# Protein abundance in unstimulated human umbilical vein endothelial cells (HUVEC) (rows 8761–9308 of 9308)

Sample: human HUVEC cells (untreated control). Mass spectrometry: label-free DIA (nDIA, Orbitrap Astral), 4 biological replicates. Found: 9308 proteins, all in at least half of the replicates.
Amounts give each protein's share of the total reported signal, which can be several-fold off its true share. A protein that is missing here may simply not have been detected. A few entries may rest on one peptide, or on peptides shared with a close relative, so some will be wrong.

gene	protein name	abundance (ppm)
GPBP1	Vasculin	2.1
ZFP64	Zinc finger protein 64	2.1
FAM200C	Protein FAM200C	2.1
IFI27	Interferon alpha-inducible protein 27, mitochondrial	2.1
USP31	Ubiquitin carboxyl-terminal hydrolase 31	2
TCTN2	Tectonic-2	2
ADAM23	Disintegrin and metalloproteinase domain-containing protein 23	2
MAML3	Mastermind-like protein 3	2
MID2	Probable E3 ubiquitin-protein ligase MID2	2
CCNQ	Cyclin-Q	2
RAB3A	Ras-related protein Rab-3A	2
JADE1	Protein Jade-1	2
SGIP1	SH3-containing GRB2-like protein 3-interacting protein 1	2
PIGQ	Phosphatidylinositol N-acetylglucosaminyltransferase subunit Q	2
BBS5	BBSome complex member BBS5	2
SLC25A26	Mitochondrial S-adenosylmethionine carrier protein	2
SHQ1	Protein SHQ1 homolog	2
GRB14	Growth factor receptor-bound protein 14	2
HVCN1	Voltage-gated hydrogen channel 1	2
MAFK	Transcription factor MafK	2
WDSUB1	WD repeat, SAM and U-box domain-containing protein 1	2
TMEM44	Transmembrane protein 44	2
TSPAN5	Tetraspanin-5	2
MRS2	Magnesium transporter MRS2 homolog, mitochondrial	2
VSIG10	V-set and immunoglobulin domain-containing protein 10	2
CBARP	Voltage-dependent calcium channel beta subunit-associated regulatory protein	2
FAHD2B	Oxaloacetate tautomerase FAHD2B, mitochondrial	2
CCSER2	Serine-rich coiled-coil domain-containing protein 2	2
SPOP	Speckle-type POZ protein	2
ABHD17B	Alpha/beta hydrolase domain-containing protein 17B	2
FOXRED2	FAD-dependent oxidoreductase domain-containing protein 2	2
GRAMD1C	Protein Aster-C	2
ASNSD1	Asparagine synthetase domain-containing protein 1	2
MPV17L2	Mpv17-like protein 2	2
SLC49A3	Solute carrier family 49 member A3	2
SERAC1	Protein SERAC1	2
LRFN4	Leucine-rich repeat and fibronectin type-III domain-containing protein 4	2
ZNF865	Zinc finger protein 865	2
LRMDA	Leucine-rich melanocyte differentiation-associated protein	2
SETD5	Histone-lysine N-methyltransferase SETD5	2
MYZAP	Myocardial zonula adherens protein	2
BTBD7	BTB/POZ domain-containing protein 7	2
RBFA	Putative ribosome-binding factor A, mitochondrial	2
CPLANE1	Ciliogenesis and planar polarity effector 1	2
METTL21A	Protein N-lysine methyltransferase METTL21A	2
NKIRAS1	NF-kappa-B inhibitor-interacting Ras-like protein 1	2
TLCD1	TLC domain-containing protein 1	2
TLE2	Transducin-like enhancer protein 2	2
HAL	Histidine ammonia-lyase	2
FAM76A	Protein FAM76A	1.9
CRISPLD1	Cysteine-rich secretory protein LCCL domain-containing 1	1.9
METTL4	N(6)-adenine-specific methyltransferase METTL4	1.9
YIPF2	Protein YIPF2	1.9
ASPM	Abnormal spindle-like microcephaly-associated protein	1.9
NEU3	Sialidase-3	1.9
SIAH1	E3 ubiquitin-protein ligase SIAH1	1.9
FBXL17	F-box/LRR-repeat protein 17	1.9
RFXANK	DNA-binding protein RFXANK	1.9
VSIR	V-type immunoglobulin domain-containing suppressor of T-cell activation	1.9
GNB5	Guanine nucleotide-binding protein subunit beta-5	1.9
METTL22	Methyltransferase-like protein 22	1.9
ZBTB45	Zinc finger and BTB domain-containing protein 45	1.9
JOSD2	Josephin-2	1.9
HMGXB3	HMG domain-containing protein 3	1.9
ARSD	Arylsulfatase D	1.9
HBP1	HMG box-containing protein 1	1.9
LCMT2	tRNA wybutosine-synthesizing protein 4	1.9
NINJ1	Ninjurin-1	1.9
SLF2	SMC5-SMC6 complex localization factor protein 2	1.9
CHFR	E3 ubiquitin-protein ligase CHFR	1.9
SLC35C1	GDP-fucose transporter 1	1.9
LIPT1	Lipoyl amidotransferase LIPT1, mitochondrial	1.9
OIT3	Oncoprotein-induced transcript 3 protein	1.9
METTL6	tRNA N(3)-cytidine methyltransferase METTL6	1.9
TRIM68	E3 ubiquitin-protein ligase TRIM68	1.9
ACOT2	Acyl-coenzyme A thioesterase 2, mitochondrial	1.9
SKA3	Spindle and kinetochore-associated protein 3	1.9
B9D1	B9 domain-containing protein 1	1.9
TNIP2	TNFAIP3-interacting protein 2	1.9
RGS4	Regulator of G-protein signaling 4	1.9
PLCD4	1-phosphatidylinositol 4,5-bisphosphate phosphodiesterase delta-4	1.9
TNFAIP1	BTB/POZ domain-containing adapter for CUL3-mediated RhoA degradation protein 2	1.9
C18orf32	UPF0729 protein C18orf32	1.9
SMIM10L1	Small integral membrane protein 10-like protein 1	1.9
SENP5	Sentrin-specific protease 5	1.9
HMGCR	3-hydroxy-3-methylglutaryl-coenzyme A reductase	1.9
KCTD17	BTB/POZ domain-containing protein KCTD17	1.8
SOX7	Transcription factor SOX-7	1.8
PHLPP1	PH domain leucine-rich repeat-containing protein phosphatase 1	1.8
ZKSCAN4	Zinc finger protein with KRAB and SCAN domains 4	1.8
ADGRF5	Adhesion G protein-coupled receptor F5	1.8
HIVEP2	Transcription factor HIVEP2	1.8
THUMPD2	U6 snRNA (guanine-N(2))-methyltransferase THUMPD2	1.8
ZFP1	Zinc finger protein 1 homolog	1.8
CRPPA	D-ribitol-5-phosphate cytidylyltransferase	1.8
DPH7	Diphthine methyltransferase	1.8
DCAF4	DDB1- and CUL4-associated factor 4	1.8
SLFN12	Ribonuclease SLFN12	1.8
ZDHHC8	Palmitoyltransferase ZDHHC8	1.8
CMC4	Cx9C motif-containing protein 4	1.8
ZNF276	Zinc finger protein 276	1.8
PAQR3	Progestin and adipoQ receptor family member 3	1.8
GJC1	Gap junction gamma-1 protein	1.8
ZDHHC2	Palmitoyltransferase ZDHHC2	1.8
FSTL3	Follistatin-related protein 3	1.8
TTC8	Tetratricopeptide repeat protein 8	1.8
FOXO3B	Forkhead box protein O3B	1.8
TBC1D14	TBC1 domain family member 14	1.8
LIN52	Protein lin-52 homolog	1.8
SLC30A4	Probable proton-coupled zinc antiporter SLC30A4	1.8
WDR53	WD repeat-containing protein 53	1.8
SENP2	Sentrin-specific protease 2	1.8
S100PBP	S100P-binding protein	1.8
ZNG1B	Zinc-regulated GTPase metalloprotein activator 1B	1.8
JAG1	Protein jagged-1	1.8
NPR1	Atrial natriuretic peptide receptor 1	1.8
TMEM175	Endosomal/lysosomal proton channel TMEM175	1.8
PLEKHO1	Pleckstrin homology domain-containing family O member 1	1.8
CLDN14	Claudin-14	1.8
DNAH17	Dynein axonemal heavy chain 17	1.8
PIGL	N-acetylglucosaminyl-phosphatidylinositol de-N-acetylase	1.8
ADSS1	Adenylosuccinate synthetase isozyme 1	1.8
TIMM17A	Mitochondrial import inner membrane translocase subunit Tim17-A	1.8
FAM193B	Protein FAM193B	1.8
PHTF1	Protein PHTF1	1.8
FBXO44	F-box only protein 44	1.7
INPP5E	Phosphatidylinositol polyphosphate 5-phosphatase type IV	1.7
POLL	DNA polymerase lambda	1.7
PDGFD	Platelet-derived growth factor D	1.7
FBXL3	F-box/LRR-repeat protein 3	1.7
ZBTB20	Zinc finger and BTB domain-containing protein 20	1.7
ALDOB	Fructose-bisphosphate aldolase B	1.7
RCOR2	REST corepressor 2	1.7
KATNIP	Katanin-interacting protein	1.7
XKR8	XK-related protein 8	1.7
IP6K2	Inositol hexakisphosphate kinase 2	1.7
TNFAIP3	Tumor necrosis factor alpha-induced protein 3	1.7
CCDC85A	Coiled-coil domain-containing protein 85A	1.7
MAMDC2	MAM domain-containing protein 2	1.7
FGFR3	Fibroblast growth factor receptor 3	1.7
MXD4	Max dimerization protein 4	1.7
THAP4	Peroxynitrite isomerase THAP4	1.7
DNAL4	Dynein axonemal light chain 4	1.7
EEF2KMT	Protein-lysine N-methyltransferase EEF2KMT	1.7
STXBP5L	Syntaxin-binding protein 5-like	1.7
SSBP2	Single-stranded DNA-binding protein 2	1.7
TMEM161B	Transmembrane protein 161B	1.7
MINDY2	Ubiquitin carboxyl-terminal hydrolase MINDY-2	1.7
NPRL2	GATOR1 complex protein NPRL2	1.7
MCRIP2	MAPK regulated corepressor interacting protein 2	1.7
LCORL	Ligand-dependent nuclear receptor corepressor-like protein	1.7
BFAR	Bifunctional apoptosis regulator	1.7
ZNF195	Zinc finger protein 195	1.7
PET117	Protein PET117 homolog, mitochondrial	1.7
LRIG2	Leucine-rich repeats and immunoglobulin-like domains protein 2	1.7
DCAF15	DDB1- and CUL4-associated factor 15	1.7
PTOV1	Prostate tumor-overexpressed gene 1 protein	1.7
PDE4B	3',5'-cyclic-AMP phosphodiesterase 4B	1.7
CAMKK1	Calcium/calmodulin-dependent protein kinase kinase 1	1.7
TBC1D30	TBC1 domain family member 30	1.6
PPP2R3C	Serine/threonine-protein phosphatase 2A regulatory subunit B'' subunit gamma	1.6
RNF135	E3 ubiquitin-protein ligase RNF135	1.6
WSB2	WD repeat and SOCS box-containing protein 2	1.6
COL6A5	Collagen alpha-5(VI) chain	1.6
SLC2A2	Solute carrier family 2, facilitated glucose transporter member 2	1.6
CEP170P1	Cep170-like protein	1.6
CA5B	Carbonic anhydrase 5B, mitochondrial	1.6
WDR83OS	PAT complex subunit Asterix	1.6
GRK4	G protein-coupled receptor kinase 4	1.6
MFAP3	Microfibril-associated glycoprotein 3	1.6
C4orf46	Renal cancer differentiation gene 1 protein	1.6
THBD	Thrombomodulin	1.6
SLC23A2	Solute carrier family 23 member 2	1.6
TMEM147	BOS complex subunit TMEM147	1.6
GDF7	Growth/differentiation factor 7	1.6
WDFY2	WD repeat and FYVE domain-containing protein 2	1.6
ATXN7	Ataxin-7	1.6
SUSD6	Sushi domain-containing protein 6	1.6
ENC1	Ectoderm-neural cortex protein 1	1.6
MT2A	Metallothionein-2	1.6
ZNF770	Zinc finger protein 770	1.6
USP30	Ubiquitin carboxyl-terminal hydrolase 30	1.6
LEPROTL1	Leptin receptor overlapping transcript-like 1	1.6
FAM135A	Protein FAM135A	1.6
SLC50A1	Sugar transporter SWEET1	1.6
TTLL5	Tubulin polyglutamylase TTLL5	1.6
USP9Y	Ubiquitin carboxyl-terminal hydrolase 9Y	1.6
ZNF460	Zinc finger protein 460	1.6
PSD3	PH and SEC7 domain-containing protein 3	1.6
RNF145	RING finger protein 145	1.6
ZFPM1	Zinc finger protein ZFPM1	1.6
ZNF564	Zinc finger protein 564	1.6
SYNGR3	Synaptogyrin-3	1.6
FASTK	Fas-activated serine/threonine kinase	1.5
N4BP2L2	NEDD4-binding protein 2-like 2	1.5
IL33	Interleukin-33	1.5
RNF141	RING finger protein 141	1.5
TPPP3	Tubulin polymerization-promoting protein family member 3	1.5
CMTM8	CKLF-like MARVEL transmembrane domain-containing protein 8	1.5
ZCCHC7	Zinc finger CCHC domain-containing protein 7	1.5
PIK3CD	Phosphatidylinositol 4,5-bisphosphate 3-kinase catalytic subunit delta isoform	1.5
CTC1	CST complex subunit CTC1	1.5
ELFN2	Protein phosphatase 1 regulatory subunit 29	1.5
PAGR1	PAXIP1-associated glutamate-rich protein 1	1.5
BTBD8	BTB/POZ domain-containing protein 8	1.5
MDFIC	MyoD family inhibitor domain-containing protein	1.5
MFSD3	Major facilitator superfamily domain-containing protein 3	1.5
CLEC1A	C-type lectin domain family 1 member A	1.5
UMAD1	UBAP1-MVB12-associated (UMA)-domain containing protein 1	1.5
PDE6C	Cone cGMP-specific 3',5'-cyclic phosphodiesterase subunit alpha'	1.5
EVA1B	Protein eva-1 homolog B	1.5
USP35	Ubiquitin carboxyl-terminal hydrolase 35	1.5
CBY1	Protein chibby homolog 1	1.5
SPATA13	Spermatogenesis-associated protein 13	1.5
NPHP4	Nephrocystin-4	1.5
SLC10A7	Sodium/bile acid cotransporter 7	1.5
PTP4A1	Protein tyrosine phosphatase type IVA 1	1.5
MALL	MAL-like protein	1.5
SLC35F5	Solute carrier family 35 member F5	1.5
EVI2B	Protein EVI2B	1.5
NCOA2	Nuclear receptor coactivator 2	1.4
SRD5A3	Polyprenal reductase	1.4
IRAK2	Interleukin-1 receptor-associated kinase-like 2	1.4
IL32	Interleukin-32	1.4
TMEM51	Transmembrane protein 51	1.4
REX1BD	Required for excision 1-B domain-containing protein	1.4
KCNAB1	Voltage-gated potassium channel subunit beta-1	1.4
OTUB2	Ubiquitin thioesterase OTUB2	1.4
RINL	Ras and Rab interactor-like protein	1.4
HMBOX1	Homeobox-containing protein 1	1.4
SS18L1	Calcium-responsive transactivator	1.4
ECT2	Protein ECT2	1.4
SS18L2	SS18-like protein 2	1.4
ACAP3	Arf-GAP with coiled-coil, ANK repeat and PH domain-containing protein 3	1.4
TMEM39B	Transmembrane protein 39B	1.4
CEP85L	Centrosomal protein of 85 kDa-like	1.4
SNAPC1	snRNA-activating protein complex subunit 1	1.4
IFFO1	Non-homologous end joining factor IFFO1	1.4
DUSP16	Dual specificity protein phosphatase 16	1.4
EFHC1	EF-hand domain-containing protein 1	1.4
ZFP62	Zinc finger protein 62 homolog	1.4
KITLG	Kit ligand	1.4
NRXN3	Neurexin-3	1.4
TMCO4	Transmembrane and coiled-coil domain-containing protein 4	1.4
SLX4	Structure-specific endonuclease subunit SLX4	1.4
CCDC28B	Coiled-coil domain-containing protein 28B	1.4
ING5	Inhibitor of growth protein 5	1.4
IGFBP5	Insulin-like growth factor-binding protein 5	1.4
E2F3	Transcription factor E2F3	1.3
GTDC1	tRNA-queuosine alpha-mannosyltransferase	1.3
LCA5	Lebercilin	1.3
HOXC10	Homeobox protein Hox-C10	1.3
PTPDC1	Protein tyrosine phosphatase domain-containing protein 1	1.3
THSD7A	Thrombospondin type-1 domain-containing protein 7A	1.3
BRF2	Transcription factor IIIB 50 kDa subunit	1.3
SNAPC3	snRNA-activating protein complex subunit 3	1.3
ADAT1	tRNA-specific adenosine deaminase 1	1.3
LYL1	Protein lyl-1	1.3
PEG10	Retrotransposon-derived protein PEG10	1.3
RFNG	Beta-1,3-N-acetylglucosaminyltransferase radical fringe	1.3
TNFRSF1A	Tumor necrosis factor receptor superfamily member 1A	1.3
MTRF1L	Peptide chain release factor 1-like, mitochondrial	1.3
SGCB	Beta-sarcoglycan	1.3
BCL7A	B-cell CLL/lymphoma 7 protein family member A	1.3
TFAP4	Transcription factor AP-4	1.3
BCL2	Apoptosis regulator Bcl-2	1.3
TRMT44	Probable tRNA (uracil-O(2)-)-methyltransferase	1.3
NLK	Serine/threonine-protein kinase NLK	1.3
NFE2L1	Endoplasmic reticulum membrane sensor NFE2L1	1.3
CXCR4	C-X-C chemokine receptor type 4	1.3
PAQR4	Progestin and adipoQ receptor family member 4	1.3
ABCA1	Phospholipid-transporting ATPase ABCA1	1.3
SSR2	Translocon-associated protein subunit beta	1.3
CCM2L	Cerebral cavernous malformations 2 protein-like	1.3
ZNF444	Zinc finger protein 444	1.3
RAD18	E3 ubiquitin-protein ligase RAD18	1.3
THBS4	Thrombospondin-4	1.3
HS6ST1	Heparan-sulfate 6-O-sulfotransferase 1	1.3
NUFIP1	FMR1-interacting protein NUFIP1	1.2
SLC47A1	Multidrug and toxin extrusion protein 1	1.2
UHMK1	Serine/threonine-protein kinase Kist	1.2
ANKRD30A	Ankyrin repeat domain-containing protein 30A	1.2
TIMP3	Metalloproteinase inhibitor 3	1.2
GUCD1	Protein GUCD1	1.2
CP	Ceruloplasmin	1.2
APOL1	Apolipoprotein L1	1.2
SDC3	Syndecan-3	1.2
LRRC75A	Leucine-rich repeat-containing protein 75A	1.2
SOX8	Transcription factor SOX-8	1.2
MSANTD4	Myb/SANT-like DNA-binding domain-containing protein 4	1.2
ELN	Elastin	1.2
HOXA5	Homeobox protein Hox-A5	1.2
SKIL	Ski-like protein	1.2
GLYCTK	Glycerate kinase	1.2
SLC35D2	Nucleotide sugar transporter SLC35D2	1.2
MATN3	Matrilin-3	1.2
ZNF224	Zinc finger protein 224	1.2
MRPL52	Large ribosomal subunit protein mL52	1.2
FANCD2	Fanconi anemia group D2 protein	1.2
PPP1R15B	Protein phosphatase 1 regulatory subunit 15B	1.2
MPND	MPN domain-containing protein	1.2
NEMP2	Nuclear envelope integral membrane protein 2	1.2
NPDC1	Neural proliferation differentiation and control protein 1	1.2
OMD	Osteomodulin	1.2
MELK	Maternal embryonic leucine zipper kinase	1.2
BLM	RecQ-like DNA helicase BLM	1.2
SLC1A1	Excitatory amino acid transporter 3	1.2
ANGPTL6	Angiopoietin-related protein 6	1.2
RNF113B	RING finger protein 113B	1.2
ZNF184	Zinc finger protein 184	1.2
CFAP418	Cilia- and flagella-associated protein 418	1.2
WBP1L	WW domain binding protein 1-like	1.2
YDJC	Carbohydrate deacetylase	1.1
KLKB1	Plasma kallikrein	1.1
SERGEF	Secretion-regulating guanine nucleotide exchange factor	1.1
SLCO2A1	Solute carrier organic anion transporter family member 2A1	1.1
TMCO6	Transmembrane and coiled-coil domain-containing protein 6	1.1
RAPGEF5	Rap guanine nucleotide exchange factor 5	1.1
CEP164	Centrosomal protein of 164 kDa	1.1
TOX2	TOX high mobility group box family member 2	1.1
SLC25A28	Mitoferrin-2	1.1
HDGFL1	Hepatoma-derived growth factor-like protein 1	1.1
PLK2	Serine/threonine-protein kinase PLK2	1.1
INSIG2	Insulin-induced gene 2 protein	1.1
SLC35E4	Solute carrier family 35 member E4	1.1
CENPP	Centromere protein P	1.1
HPDL	4-hydroxyphenylpyruvate dioxygenase-like protein	1.1
ZNG1C/ZNG1E	Zinc-regulated GTPase metalloprotein activator 1C	1.1
TMEM53	Transmembrane protein 53	1.1
FOXC1	Forkhead box protein C1	1.1
LDLRAD3	Low-density lipoprotein receptor class A domain-containing protein 3	1.1
CLSTN3	Calsyntenin-3	1.1
CENPK	Centromere protein K	1.1
MAGEH1	Melanoma-associated antigen H1	1.1
GOLGA6L6/GOLGA6L22	Golgin subfamily A member 6-like protein 6	1.1
TMEM35B	Transmembrane protein 35B	1.1
PELI1	E3 ubiquitin-protein ligase pellino homolog 1	1.1
KMT5A	N-lysine methyltransferase KMT5A	1.1
PACSIN1	Protein kinase C and casein kinase substrate in neurons protein 1	1.1
FER1L6	Fer-1-like protein 6	1.1
EVC	EvC complex member EVC	1.1
FANCG	Fanconi anemia group G protein	1.1
RYK	Tyrosine-protein kinase RYK	1.1
CENPO	Centromere protein O	1.1
PIGM	GPI alpha-1,4-mannosyltransferase I, catalytic subunit	1.1
MFSD14B	Hippocampus abundant transcript-like protein 1	1.1
GNA14	Guanine nucleotide-binding protein subunit alpha-14	1.1
TMOD1	Tropomodulin-1	1
ZNF7	Zinc finger protein 7	1
AEBP2	Zinc finger protein AEBP2	1
KLHL8	Kelch-like protein 8	1
TCEAL7	Transcription elongation factor A protein-like 7	1
MIEF2	Mitochondrial dynamics protein MID49	1
RPGRIP1L	Protein fantom	1
ZNF625	Zinc finger protein 625	1
CEP68	Centrosomal protein of 68 kDa	1
ORMDL3	ORM1-like protein 3	1
CHST10	Carbohydrate sulfotransferase 10	1
CSAD	Cysteine sulfinic acid decarboxylase	1
DNAAF9	Dynein axonemal assembly factor 9	1
PCSK5	Proprotein convertase subtilisin/kexin type 5	0.99
VCPKMT	Protein N-lysine methyltransferase METTL21D	0.99
SLC19A2	Thiamine transporter 1	0.99
WSCD1	Sialate:O-sulfotransferase 1	0.99
ZNF646	Zinc finger protein 646	0.99
TCF7L2	Transcription factor 7-like 2	0.99
CSF1	Macrophage colony-stimulating factor 1	0.98
KLHL29	Kelch-like protein 29	0.98
SLC25A38	Mitochondrial glycine transporter	0.98
SULT1C4	Sulfotransferase 1C4	0.98
HERPUD2	Homocysteine-responsive endoplasmic reticulum-resident ubiquitin-like domain member 2 protein	0.98
IFNAR1	Interferon alpha/beta receptor 1	0.98
GOLGA7B	Golgin subfamily A member 7B	0.98
ABHD14A	Protein ABHD14A	0.98
TMTC1	Protein O-mannosyl-transferase TMTC1	0.98
SLC25A33	Solute carrier family 25 member 33	0.97
RELN	Reelin	0.97
STARD5	StAR-related lipid transfer protein 5	0.97
ZNF121	Zinc finger protein 121	0.96
TBKBP1	TANK-binding kinase 1-binding protein 1	0.96
BCL6B	B-cell CLL/lymphoma 6 member B protein	0.96
ERCC8	DNA excision repair protein ERCC-8	0.96
TSPYL4	Testis-specific Y-encoded-like protein 4	0.96
KLF2	Krueppel-like factor 2	0.95
GALNT15	Polypeptide N-acetylgalactosaminyltransferase 15	0.94
SMAD6	Mothers against decapentaplegic homolog 6	0.94
FIRRM	FIGNL1-interacting regulator of recombination and mitosis	0.94
MFSD14A	Hippocampus abundant transcript 1 protein	0.94
MOCOS	Molybdenum cofactor sulfurase	0.93
TOB2	Protein Tob2	0.91
IL1RAPL1	Interleukin-1 receptor accessory protein-like 1	0.91
ZFP92	Zinc finger protein 92 homolog	0.91
ZSCAN18	Zinc finger and SCAN domain-containing protein 18	0.9
IGFBP6	Insulin-like growth factor-binding protein 6	0.9
ZC3H6	Zinc finger CCCH domain-containing protein 6	0.89
CISD3	CDGSH iron-sulfur domain-containing protein 3, mitochondrial	0.89
PTPN18	Tyrosine-protein phosphatase non-receptor type 18	0.88
VWA1	von Willebrand factor A domain-containing protein 1	0.88
ZRSR2	U2 small nuclear ribonucleoprotein auxiliary factor 35 kDa subunit-related protein 2	0.88
TMEM101	Transmembrane protein 101	0.87
KRT84	Keratin, type II cuticular Hb4	0.87
RGS5	Regulator of G-protein signaling 5	0.87
SKP2	S-phase kinase-associated protein 2	0.86
INKA1	PAK4-inhibitor INKA1	0.86
SLC35C2	Solute carrier family 35 member C2	0.86
HOXD8	Homeobox protein Hox-D8	0.84
NOS1AP	Carboxyl-terminal PDZ ligand of neuronal nitric oxide synthase protein	0.84
TTC31	Tetratricopeptide repeat protein 31	0.83
SHISA3	Protein shisa-3 homolog	0.83
PROSER3	Proline and serine-rich protein 3	0.82
RBM48	RNA-binding protein 48	0.81
PDGFRL	Platelet-derived growth factor receptor-like protein	0.81
CNTNAP3B	Contactin-associated protein-like 3B	0.8
STK32C	Serine/threonine-protein kinase 32C	0.8
CITED2	Cbp/p300-interacting transactivator 2	0.8
CHST3	Carbohydrate sulfotransferase 3	0.8
IGFBP1	Insulin-like growth factor-binding protein 1	0.79
LRRC7	Leucine-rich repeat-containing protein 7	0.79
BHLHE40	Class E basic helix-loop-helix protein 40	0.78
PHTF2	Protein PHTF2	0.78
SPPL3	Signal peptide peptidase-like 3	0.78
DGCR6	Protein DGCR6	0.78
CDH6	Cadherin-6	0.77
ZNF639	Zinc finger protein 639	0.77
ACAN	Aggrecan core protein	0.76
ZDHHC12	Palmitoyltransferase ZDHHC12	0.74
ANGPTL3	Angiopoietin-related protein 3	0.74
RHOQ	Rho-related GTP-binding protein RhoQ	0.74
ZNF324	Zinc finger protein 324A	0.73
BDNF	Neurotrophic factor BDNF precursor form	0.73
ENTPD7	Ectonucleoside triphosphate diphosphohydrolase 7	0.73
RMI1	RecQ-mediated genome instability protein 1	0.72
LPIN3	Phosphatidate phosphatase LPIN3	0.71
GAS2L2	GAS2-like protein 2	0.7
IGFALS	Insulin-like growth factor-binding protein complex acid labile subunit	0.7
ASXL1	Polycomb group protein ASXL1	0.7
TPGS1	Tubulin polyglutamylase complex subunit 1	0.7
HIC1	Hypermethylated in cancer 1 protein	0.7
HPS1	BLOC-3 complex member HPS1	0.7
ZFX	Zinc finger X-chromosomal protein	0.69
EVC2	Limbin	0.69
RWDD2A	RWD domain-containing protein 2A	0.69
LRR1	Leucine-rich repeat protein 1	0.69
CLIP4	CAP-Gly domain-containing linker protein 4	0.68
KIF27	Kinesin-like protein KIF27	0.68
POLR1H	DNA-directed RNA polymerase I subunit RPA12	0.67
SLC39A9	Zinc transporter ZIP9	0.67
NAPB	Beta-soluble NSF attachment protein	0.67
SDHAF1	Succinate dehydrogenase assembly factor 1, mitochondrial	0.67
ITGB8	Integrin beta-8	0.66
GPR143	G-protein coupled receptor 143	0.65
FZD8	Frizzled-8	0.65
NIPA2	Magnesium transporter NIPA2	0.64
ZNF503	Zinc finger protein 503	0.64
TFDP2	Transcription factor Dp-2	0.63
ZFAND3	AN1-type zinc finger protein 3	0.63
TBX18	T-box transcription factor TBX18	0.62
PHLPP2	PH domain leucine-rich repeat-containing protein phosphatase 2	0.61
CFD	Complement factor D	0.61
CHST7	Carbohydrate sulfotransferase 7	0.61
IMMP2L	Mitochondrial inner membrane protease subunit 2	0.59
INSYN2B	Protein INSYN2B	0.59
CCDC88B	Coiled-coil domain-containing protein 88B	0.58
TVP23C	Golgi apparatus membrane protein TVP23 homolog C	0.58
SPRED3	Sprouty-related, EVH1 domain-containing protein 3	0.58
MPP2	MAGUK p55 subfamily member 2	0.58
C1orf21	Uncharacterized protein C1orf21	0.57
PEMT	Phosphatidylethanolamine N-methyltransferase	0.57
DHX58	ATP-dependent RNA helicase DHX58	0.57
RGPD5	RANBP2-like and GRIP domain-containing protein 5/6	0.57
KLHL3	Kelch-like protein 3	0.56
TUBA3E	Tubulin alpha-3E chain	0.56
MLLT10	Protein AF-10	0.55
KLHL17	Kelch-like protein 17	0.54
MTLN	Mitoregulin	0.54
SLC22A4	Solute carrier family 22 member 4	0.54
C17orf58	UPF0450 protein C17orf58	0.53
RNF19A	E3 ubiquitin-protein ligase RNF19A	0.53
PRR5L	Proline-rich protein 5-like	0.53
ZNF589	Zinc finger protein 589	0.52
KAT2B	Histone acetyltransferase KAT2B	0.51
RBL1	Retinoblastoma-like protein 1	0.51
STK16	Serine/threonine-protein kinase 16	0.5
HSD17B2	17-beta-hydroxysteroid dehydrogenase type 2	0.49
GPR155	Lysosomal cholesterol signaling protein	0.49
ADAMTSL4	ADAMTS-like protein 4	0.48
ELOF1	Transcription elongation factor 1 homolog	0.48
TULP4	Tubby-related protein 4	0.47
ZBTB8A	Zinc finger and BTB domain-containing protein 8A	0.47
SLC25A42	Mitochondrial coenzyme A transporter SLC25A42	0.46
ZC3H3	Zinc finger CCCH domain-containing protein 3	0.46
NDN	Necdin	0.45
ZNF174	Zinc finger protein 174	0.45
ZNF268	Zinc finger protein 268	0.44
CCDC190	Coiled-coil domain-containing protein 190	0.44
PCDHGA7	Protocadherin gamma-A7	0.44
B3GNTL1	Queuosine-tRNA galactosyltransferase	0.44
ZNF518B	Zinc finger protein 518B	0.43
DDX11	ATP-dependent DNA helicase DDX11	0.42
ALPL	Alkaline phosphatase, tissue-nonspecific isozyme	0.42
ZNF555	Zinc finger protein 555	0.42
PURG	Purine-rich element-binding protein gamma	0.41
MYPOP	Myb-related transcription factor, partner of profilin	0.41
STRADB	STE20-related kinase adapter protein beta	0.41
TRIM23	E3 ubiquitin-protein ligase TRIM23	0.4
FAM50B	Protein FAM50B	0.39
GSDMB	Gasdermin-B	0.38
FXYD5	FXYD domain-containing ion transport regulator 5	0.36
RCAN3	Calcipressin-3	0.36
TBL1Y	F-box-like/WD repeat-containing protein TBL1Y	0.36
MSANTD3	Myb/SANT-like DNA-binding domain-containing protein 3	0.33
RTL6	Retrotransposon Gag-like protein 6	0.33
ZNF708	Zinc finger protein 708	0.32
CCSAP	Centriole, cilia and spindle-associated protein	0.31
RIMKLB	Beta-citrylglutamate synthase B	0.3
ANGPTL1	Angiopoietin-related protein 1	0.29
NLGN2	Neuroligin-2	0.28
ATP23	Mitochondrial inner membrane protease ATP23 homolog	0.27
PPP1R26	Protein phosphatase 1 regulatory subunit 26	0.26
ZNF584	Zinc finger protein 584	0.26
TESK2	Dual specificity testis-specific protein kinase 2	0.25
FGFRL1	Fibroblast growth factor receptor-like 1	0.25
KRT32	Keratin, type I cuticular Ha2	0.24
NMB	Neuromedin-B	0.23
ZNF721	Zinc finger protein 721	0.21
INVS	Inversin	0.2
ECHDC3	Enoyl-CoA hydratase domain-containing protein 3, mitochondrial	0.19
YY1AP1	YY1-associated protein 1	0.19
ZNF888	Zinc finger protein 888	0.18
SIVA1	Apoptosis regulatory protein Siva	0.17
SPINK5	Serine protease inhibitor Kazal-type 5	0.16
MOSPD3	Motile sperm domain-containing protein 3	0.14
SPOPL	Speckle-type POZ protein-like	0.12
DUS4L	tRNA-dihydrouridine(20a/20b) synthase [NAD(P)+]-like	0.12
ANKRD13B	Ankyrin repeat domain-containing protein 13B	0.12
KIAA1328	Protein hinderin	0.12
KMT2E	Inactive histone-lysine N-methyltransferase 2E	0.11
ZBTB47	Zinc finger and BTB domain-containing protein 47	0.11
ANKRD13C	Ankyrin repeat domain-containing protein 13C	0.11
DCAF12	DDB1- and CUL4-associated factor 12	0.11
AJM1	Apical junction component 1 homolog	0.086
HYAL3	Hyaluronidase-3	0.084
RXFP1	Relaxin receptor 1	0.071
VOPP1	WW domain binding protein VOPP1	0.065
NPHP1	Nephrocystin-1	0.065
IPMK	Inositol polyphosphate multikinase	0.057
USP27X	Ubiquitin carboxyl-terminal hydrolase 27	0.049
HSD11B1L	Hydroxysteroid 11-beta-dehydrogenase 1-like protein	0.0038